**PFDN5 – Prefoldin subunit 5 in Homo sapiens (entries 1 to 295 of 885)**

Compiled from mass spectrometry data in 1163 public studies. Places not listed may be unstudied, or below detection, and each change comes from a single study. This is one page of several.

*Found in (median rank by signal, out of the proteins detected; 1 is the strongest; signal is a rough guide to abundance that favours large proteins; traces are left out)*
epithelial cells  #140 of 2900 (1 study)
Flp-In 293 cells  #300 of 7700 (1 study)
MAST109 cells  #410 of 8700 (1 study)
Mast97 cells  #420 of 8700 (1 study)
KCNR cells  #440 of 8700 (1 study)
iPSC-derived dopaminergic neurons  #490 of 8800 (1 study)
HEK293 Flp-In cells  #500 of 8400 (1 study)
HMEC-1 cells  #390 of 3300 (1 study)
lymphoma cell lines  #680 of 9100 (1 study)
SK-N-BE(2)-C cells  #500 of 4700 (1 study)
PANC-1 and stellate cell co-culture  #350 of 2200 (1 study)
SNU-423 cells  #630 of 6600 (1 study)
OV81.2 cells  #660 of 7200 (1 study)
SCaBER cells  #580 of 5400 (1 study)
HMy2.C1R cells  #700 of 7700 (1 study)
OPM-2 cells  #720 of 8100 (1 study)
Panc-1 cells  #600 of 5600 (8 studies, middle half 460 to 880)
iPSC-derived retinal pigment epithelium  #710 of 7600 (1 study)
H1299 cells  #710 of 7300 (3 studies, 530 to 2000)
EBC-1 cells  #590 of 5000 (2 studies, 530 to 650)
Huh-7 Lunet cells  #450 of 2700 (1 study)
HCC1937 cells  #560 of 4100 (1 study)
HUVEC-CS cells  #670 of 5900 (1 study)
Panc 10.05 cells  #650 of 5500 (1 study)
LPS141 cells  #730 of 6600 (1 study)
A1847 cells  #610 of 4400 (1 study)
HGEK-16 gingival keratinocytes (Homo sapiens with Aggregatibacter aphrophilus)  #540 of 3300 (1 study)
SNU-C5 cells (Homo sapiens with Escherichia coli)  #920 of 9100 (1 study)
SNU-C5 cells  #860 of 8000 (1 study)
HGEK-16 gingival keratinocytes (Homo sapiens with Aggregatibacter actinomycetemcomitans)  #560 of 3300 (1 study)
U1 cells (Homo sapiens with Human immunodeficiency virus 1)  #800 of 6400 (1 study)
Jurkat cells  #770 of 5900 (18 studies, middle half 470 to 910)
RC-K8 cells  #880 of 7800 (1 study)
iPSC-derived neurons  #820 of 6600 (3 studies, 740 to 4000)
OCI cells  #540 of 2900 (1 study)
LM3 cells  #730 of 5300 (1 study)
A2780 cells  #790 of 6100 (4 studies, 190 to 1200)
SK-N-BE(2) cells  #820 of 6600 (2 studies, 210 to 1400)
frontal lobe  #560 of 3000 (1 study)
RPMI-8226 cells  #810 of 6200 (2 studies, 770 to 860)
COR-L24 cells  #970 of 8500 (1 study)
MM6 cells  #810 of 5900 (1 study)
A375R cells  #800 of 5600 (1 study)
MDA-MB-415 cells  #670 of 4000 (1 study)
PC-3 cells  #870 of 6600 (8 studies, middle half 430 to 1300)
dermal microvascular endothelial cells  #870 of 6700 (2 studies, 660 to 1100)
synovial fibroblasts  #680 of 4100 (2 studies, 360 to 1000)
U-87 MG cells  #920 of 7400 (3 studies, 610 to 1300)
H1792 cells  #580 of 2900 (1 study)
Expi293F cells  #630 of 3400 (1 study)
gingival fibroblasts (Homo sapiens with Human alphaherpesvirus 1)  #780 of 5200 (1 study)
HGEK-16 gingival keratinocytes (Homo sapiens with Aggregatibacter aphrophilus with Aggregatibacter actinomycetemcomitans)  #630 of 3300 (1 study)
SeAx cells  #640 of 3500 (1 study)
143B cells  #740 of 4500 (1 study)
colon cancer cells  #860 of 6100 (1 study)
T-REx-293 cells  #930 of 7100 (2 studies, 740 to 1100)
MOLT-4 cells  #820 of 5600 (2 studies, 570 to 1100)
iPSC-derived midbrain progenitor cells  #910 of 6700 (1 study)
SK-MEL-2 cells  #920 of 6600 (1 study)
HT-29 cells  #990 of 7500 (5 studies, 820 to 1600)
LP-1 cells  #1000 of 8100 (1 study)
low-grade serous ovarian carcinoma cell lines  #870 of 5500 (1 study)
A549 cells (Homo sapiens with Simian adenovirus Y25 with Severe acute respiratory syndrome coronavirus 2)  #940 of 6400 (1 study)
B-ALL cells  #500 of 1800 (1 study)
SUP-T1 cells  #620 of 2700 (2 studies, 500 to 740)
C1R cells  #560 of 2200 (1 study)
IMR-32 cells  #670 of 3200 (1 study)
MelJuSo cells  #850 of 5000 (2 studies, 630 to 1100)
OVCAR-3 cells  #1000 of 7300 (3 studies, 800 to 2000)
AMO-1 cells  #760 of 3900 (2 studies, 600 to 910)
2-cell embryo  #940 of 6100 (1 study)
SKOV3-IP1 cells  #960 of 6300 (1 study)
SK-BR-3 cells  #900 of 5600 (3 studies, 690 to 1800)
HEK293A cells  #800 of 4400 (1 study)
MDA-MB-436 cells  #490 of 1600 (1 study)
Huh7 xenograft tumor (Homo sapiens with Mus musculus)  #820 of 4400 (1 study)
MM.1S cells  #930 of 5600 (8 studies, middle half 790 to 1300)
HGEK-16 gingival keratinocytes  #690 of 3100 (1 study)
UT-7 cells  #960 of 5900 (1 study)
blastocyst  #960 of 5800 (1 study)
SK-MEL-28 cells  #1300 of 11000 (1 study)
NT2-D1 cells  #880 of 4800 (1 study)
MRC-5 cells  #870 of 4700 (2 studies, 500 to 1200)
RD cells  #1100 of 7700 (2 studies, 850 to 1400)
SaOS-2 cells  #930 of 5400 (2 studies, 720 to 1100)
glioblastoma cells  #1100 of 6800 (4 studies, 800 to 3300)
ES-2 cells  #900 of 4800 (1 study)
GAMG cells  #1100 of 7000 (2 studies, 920 to 1200)
germinal vesicle oocytes  #1000 of 6000 (1 study)
endothelial colony forming cells  #1200 of 8300 (1 study)
SW480 cells  #1100 of 6800 (6 studies, 400 to 1800)
HUVEC  #1100 of 6500 (5 studies, 860 to 1400)
1321N1 cells  #1400 of 11000 (1 study)
PL-21 cells  #990 of 5700 (1 study)
induced neurons  #1000 of 5900 (5 studies, 660 to 1800)
HMC3 cells  #1200 of 8100 (2 studies, 460 to 1900)
iPSC-derived cardiomyocytes  #1000 of 6000 (7 studies, 440 to 2500)
MNT-1 cells  #1000 of 5800 (2 studies, 660 to 1400)
U2OS cells  #920 of 4800 (18 studies, middle half 690 to 1400)
motor cortex  #740 of 3000 (1 study)
Calu-3 cells (Homo sapiens with Severe acute respiratory syndrome coronavirus 2)  #1200 of 7400 (3 studies, 860 to 5100)
pancreatic cancer cell lines  #800 of 3500 (1 study)
H9 embryonic stem cells  #910 of 4600 (1 study)
SKM-1 cells  #1000 of 6000 (1 study)
cancer cell lines  #1100 of 6900 (2 studies, 840 to 1400)
MV4-11 cells  #1100 of 6300 (6 studies, 610 to 2000)
PLB-985 cells  #1100 of 5900 (1 study)
leukemic stem/progenitor cells  #1200 of 7800 (1 study)
MD55A3 cells  #1200 of 7700 (1 study)
mobilized peripheral blood CD34+ cells  #1300 of 8300 (1 study)
A431 cells  #1100 of 6200 (4 studies, 700 to 3500)
SH-SY5Y cells  #1200 of 7300 (14 studies, middle half 830 to 1800)
menstrual blood-derived mesenchymal stem cells  #500 of 1300 (1 study)
SW1990 cells  #1200 of 7000 (1 study)
bone marrow mesenchymal progenitor cells  #820 of 3500 (1 study)
cholangiocytes  #1200 of 7500 (1 study)
LS1034 cells  #1200 of 7900 (1 study)
brain endothelial cells  #1300 of 8500 (1 study)
KMS-34 cells  #970 of 4700 (1 study)
intestinal epithelial cell monolayers  #1100 of 5500 (1 study)
SIG-M5 cells  #1100 of 5800 (1 study)
CCRF-CEM cells  #860 of 3600 (1 study)
SET-2 cells  #1100 of 5900 (1 study)
jejunal enteroids  #1200 of 6700 (1 study)
A375 cells  #1100 of 5500 (15 studies, middle half 680 to 1800)
HD-MB03 cells  #940 of 4300 (2 studies, 890 to 990)
NT2 cells  #1100 of 6100 (2 studies, 1000 to 1200)
iPSC-derived cardiomyocyte differentiation culture  #950 of 4400 (1 study)
Mono-Mac-6 cells  #1100 of 6000 (1 study)
NCM460 cells  #530 of 1300 (1 study)
telencephalic organoids  #1100 of 5900 (1 study)
BJ fibroblasts  #720 of 2500 (1 study)
hTERT RPE-1 cells  #1200 of 7100 (3 studies, 650 to 1300)
HEL cells  #1100 of 5500 (1 study)
AsPC-1 cells  #920 of 4000 (3 studies, 790 to 1300)
BeWo b30 cells  #920 of 4000 (1 study)
neural progenitor cells  #1200 of 6500 (4 studies, 780 to 1700)
A549 cells (Homo sapiens with Influenza B virus)  #1100 of 5300 (1 study)
Ewing sarcoma cells  #1200 of 7300 (1 study)
HFFF-TERT fibroblasts (Homo sapiens with human cytomegalovirus)  #1100 of 5800 (1 study)
VL-17A cells  #1100 of 6100 (1 study)
BT40 cells  #1000 of 4600 (1 study)
ChiPS4 cells  #910 of 3900 (1 study)
dental pulp stem cells  #970 of 4400 (1 study)
HCT-15 cells  #1100 of 5900 (2 studies, 190 to 2100)
SF188 cells  #780 of 2800 (1 study)
retinal pigment epithelium  #1200 of 7100 (1 study)
stem cell-derived islets  #1000 of 4700 (1 study)
umbilical vein endothelial cells  #950 of 4100 (6 studies, 600 to 2700)
OCI-AML2 cells  #1100 of 5200 (2 studies, 980 to 1200)
OCI-AML5 cells  #1100 of 5900 (1 study)
LOUCY cells  #900 of 3600 (1 study)
U937 cells  #1100 of 5400 (6 studies, 120 to 2000)
kidney organoids  #880 of 3500 (1 study)
Kasumi-1 cells  #1000 of 4500 (3 studies, 630 to 1400)
HCT116 cells  #1000 of 4900 (33 studies, middle half 890 to 1700)
cortical neurons  #700 of 2200 (1 study)
H1975 cells  #820 of 3000 (1 study)
iPSC-derived midbrain dopaminergic neurons  #1200 of 6800 (2 studies, 570 to 1900)
KARPAS-45 cells  #880 of 3400 (1 study)
THP-1 cells  #1100 of 5500 (14 studies, middle half 950 to 1800)
neural stem cells  #1400 of 8400 (2 studies, 1300 to 1500)
Hep3B2.1-7 cells  #1200 of 6600 (1 study)
K562 cells  #1200 of 5800 (19 studies, middle half 900 to 1400)
iPSC-derived astrocytes (Homo sapiens with JC polyomavirus)  #1300 of 7600 (1 study)
HEK293T cells  #1100 of 5400 (42 studies, middle half 720 to 1800)
cancer-associated fibroblasts  #1200 of 6400 (1 study)
A549 cells  #1200 of 6300 (26 studies, middle half 910 to 1900)
NIH:OVCAR-3 cells  #1100 of 4900 (1 study)
NB1 cells  #1400 of 8300 (2 studies, 630 to 2200)
lung endothelial cells  #1400 of 8500 (1 study)
SK-OV-3 cells  #910 of 3400 (6 studies, 170 to 1400)
kidney endothelial cells  #1400 of 8500 (1 study)
interventricular septum  #1200 of 5400 (1 study)
embryoid bodies  #1300 of 7200 (1 study)
Caki-2 cells  #900 of 3300 (1 study)
neurons  #1200 of 5800 (1 study)
NB4 cells  #1100 of 4900 (2 studies)
HPB-ALL cells  #900 of 3200 (1 study)
cerebral organoids  #1100 of 5100 (8 studies, middle half 1000 to 1600)
cardiac endothelial cells  #1500 of 8400 (1 study)
RKO cells  #1200 of 5900 (7 studies, 420 to 3700)
SQ20B cells  #900 of 3200 (1 study)
NCI-H2030 cells  #1200 of 5600 (2 studies, 750 to 1600)
MDA-MB-231-LM2 cells  #1200 of 5600 (1 study)
T-ALL cells  #1400 of 7500 (1 study)
ECRF24 cells  #920 of 3300 (1 study)
bone marrow mesenchymal stem cells  #860 of 2900 (2 studies, 800 to 920)
double-positive cells  #1200 of 5800 (1 study)
OVSAHO cells  #1100 of 5000 (1 study)
Caki-1 cells  #760 of 2200 (3 studies, 700 to 860)
Huh7 cells  #1300 of 6900 (11 studies, middle half 790 to 2200)
WM239A cells  #1400 of 7200 (1 study)
ovarian tumor  #1400 of 7300 (3 studies, 1000 to 2400)
bone marrow reticulocytes  #680 of 1700 (1 study)
RPE1 cells  #1000 of 3800 (4 studies, 520 to 1300)
liver endothelial cells  #1500 of 8400 (1 study)
A431/CCKBR cells  #970 of 3500 (1 study)
HEK293 cells  #1300 of 6000 (47 studies, middle half 800 to 1600)
MIA PaCa-2 cells  #1200 of 5100 (11 studies, middle half 1000 to 1500)
A549-hACE2 cells  #1300 of 6700 (1 study)
TT cells  #1500 of 8100 (1 study)
A549-ACE2 cells  #1200 of 5400 (2 studies, 900 to 1500)
pancreatic ductal adenocarcinoma cells  #620 of 1400 (1 study)
LUHMES cells  #1100 of 4700 (2 studies, 790 to 1500)
Merkel cell carcinoma xenograft tumor (Homo sapiens with Mus musculus)  #1700 of 11000 (1 study)
OCI-AML3 cells  #1100 of 4300 (3 studies, 890 to 1600)
THP-1 macrophages  #1200 of 4800 (8 studies, middle half 900 to 1200)
MCF10A cells  #1100 of 4500 (10 studies, middle half 1000 to 1600)
pancreatic duct-like organoids  #1200 of 5200 (2 studies, 980 to 1400)
BT-20 cells  #1300 of 6000 (2 studies, 580 to 2000)
aortic endothelial cells  #1300 of 6100 (2 studies)
MCF-7 cells  #1100 of 4600 (32 studies, middle half 840 to 1500)
EA.hy926 cells  #1500 of 7900 (2 studies)
fibroblasts (Homo sapiens with human cytomegalovirus)  #1400 of 6600 (1 study)
neuroblastoma cells  #870 of 2700 (2 studies, 850 to 880)
reticulocytes  #570 of 1200 (1 study)
A549-hACE2 cells (Homo sapiens with Severe acute respiratory syndrome coronavirus 2)  #1400 of 6700 (1 study)
vertebra  #1300 of 5700 (1 study)
neural retina  #480 of 810 (1 study)
cultured cancer cells  #1600 of 8300 (1 study)
HSB-2 cells  #980 of 3300 (1 study)
P12-ICHIKAWA cells  #980 of 3300 (1 study)
PEER cells  #990 of 3400 (1 study)
gastric cancer cell lines  #1500 of 7500 (1 study)
RS4;11 cells  #1300 of 5800 (1 study)
Ewing sarcoma xenograft tumors (Homo sapiens with Mus musculus)  #1300 of 5600 (1 study)
H4 neuroglioma cells  #1000 of 3500 (1 study)
1BR3-hTERT cells  #1500 of 7400 (1 study)
MRC-5 cells (Homo sapiens with Simian adenovirus Y25 with Severe acute respiratory syndrome coronavirus 2)  #1300 of 5900 (1 study)
dermal fibroblasts  #1300 of 5300 (8 studies, middle half 1000 to 1700)
coronary artery endothelial cells  #1100 of 3900 (4 studies, 660 to 1500)
WPMY-1 cells  #960 of 3100 (1 study)
neural stem cell spheroids  #900 of 2600 (1 study)
blood outgrowth endothelial cells  #1600 of 8300 (1 study)
KYSE-270 cells  #1600 of 8300 (1 study)
ACHN cells  #1000 of 3400 (1 study)
A549-ACE2 cells (Homo sapiens with Severe acute respiratory syndrome coronavirus 2)  #1300 of 5400 (2 studies, 960 to 1600)
patient-derived glioblastoma cells  #1100 of 4100 (1 study)
N/TERT keratinocytes  #1200 of 4700 (1 study)
HBEC3-KT cells  #1200 of 4600 (1 study)
THP-1 macrophages (Homo sapiens with Vaccinia virus)  #1500 of 7200 (1 study)
LN-18 cells  #840 of 2300 (1 study)
DAOY cells  #1400 of 5900 (2 studies, 900 to 1800)
bronchial epithelial cells (Homo sapiens with Severe acute respiratory syndrome-related coronavirus)  #1300 of 5400 (1 study)
MCF7 and T47D cells  #1500 of 7400 (1 study)
HPAC cells  #870 of 2400 (3 studies, 770 to 1300)
SCC61 cells  #1000 of 3300 (1 study)
H1944 cells  #920 of 2700 (1 study)
right atrium  #1300 of 5200 (2 studies, 1200 to 1400)
AC16 cells  #1400 of 6500 (2 studies, 1100 to 1800)
BEAS-2B cells  #1300 of 5100 (2 studies, 1100 to 1500)
H460 cells  #1200 of 4800 (2 studies, 1100 to 1300)
MOLT-16 cells  #1000 of 3400 (1 study)
MDA-MB-231 cells  #1200 of 4500 (33 studies, middle half 970 to 1900)
bronchial epithelial cells (Homo sapiens with Severe acute respiratory syndrome coronavirus 2)  #1300 of 5400 (1 study)
HFFF-TERT fibroblasts (Homo sapiens with Human betaherpesvirus 5)  #1500 of 7000 (2 studies, 1400 to 1700)
hippocampus  #1200 of 4100 (1 study)
Ramos cells  #1200 of 4500 (5 studies, 870 to 1800)
SK-N-SH cells (Homo sapiens with Severe acute respiratory syndrome coronavirus 2)  #1200 of 4600 (1 study)
BJ-5ta cells  #1500 of 6400 (1 study)
SK-N-BE(2) cells (Homo sapiens with Human alphaherpesvirus 3)  #1400 of 5600 (1 study)
SD-1 cells  #1400 of 5700 (1 study)
MOLM-13 cells  #1400 of 5800 (3 studies, 450 to 1500)
hepatic progenitor cells  #1100 of 3400 (1 study)
temporal lobe  #1100 of 3800 (1 study)
HEL92.1.7 cells  #1400 of 5800 (1 study)
medulloblastoma  #1600 of 7700 (2 studies, 1300 to 1900)
DLD-1 cells  #1100 of 3800 (7 studies, 690 to 1700)
HK-2 cells (Homo sapiens with Severe acute respiratory syndrome coronavirus 2)  #1200 of 4300 (1 study)
left atrium  #1300 of 5300 (1 study)
breast cell lines  #890 of 2300 (1 study)
iPSC-derived myoblasts  #1400 of 5700 (1 study)
Hs 766T cells  #900 of 2400 (2 studies, 620 to 1200)
LS180 cells  #1900 of 11000 (1 study)
triple-negative breast cancer cells  #880 of 2300 (1 study)
WaGa cells (Homo sapiens with Merkel cell polyomavirus)  #1200 of 4200 (1 study)
UM-UC-3 cells  #1200 of 4100 (2 studies, 750 to 1600)
activated CD4+ T cells  #1100 of 3400 (1 study)
IGROV1 cells  #1300 of 5200 (1 study)
SNU-475 cells  #600 of 1000 (1 study)
left ventricle  #1300 of 4700 (4 studies, 1200 to 2800)
cultured breast cell line  #1600 of 6900 (1 study)
HAP1 cells  #1600 of 7000 (11 studies, middle half 970 to 2300)
cortical organoids  #1300 of 4800 (5 studies, 640 to 2300)
THP-1 cells (Homo sapiens with Mycobacterium marinum)  #1000 of 3100 (1 study)
colorectal cancer organoids  #1500 of 6300 (2 studies, 890 to 2100)
A549 cells (Homo sapiens with Influenza A virus)  #1600 of 7100 (4 studies, 1200 to 2700)
brainstem organoids  #1000 of 3000 (1 study)
HaCaT cells  #1100 of 3200 (8 studies, middle half 750 to 1700)
PeTa cells  #1100 of 3700 (1 study)
pluripotent stem cells  #1400 of 5600 (1 study)
CD4+CCR6+ T cells  #1300 of 5000 (1 study)
EOL-1 cells  #1500 of 5900 (1 study)
hCMEC/D3 cells  #1400 of 5500 (2 studies, 1300 to 1500)